Title: Protein transport protein SEC23 (5569219) in Aedes aegypti

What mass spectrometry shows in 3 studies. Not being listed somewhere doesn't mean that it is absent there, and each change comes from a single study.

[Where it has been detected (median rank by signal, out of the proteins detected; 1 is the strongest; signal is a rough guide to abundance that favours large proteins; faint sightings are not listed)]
midgut [no. 510 of 2900 (1 study)]
Aag-2 cells [no. 400 of 1400 (1 study)]
Aag-2 cells (Aedes aegypti with Chikungunya virus) [no. 390 of 1300 (1 study)]
testis (Aedes aegypti with Wolbachia pipientis) [no. 670 of 2400 (1 study)]

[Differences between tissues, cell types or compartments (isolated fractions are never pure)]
early embryo vs testis [Aedes aegypti]: 11× lower (n=3)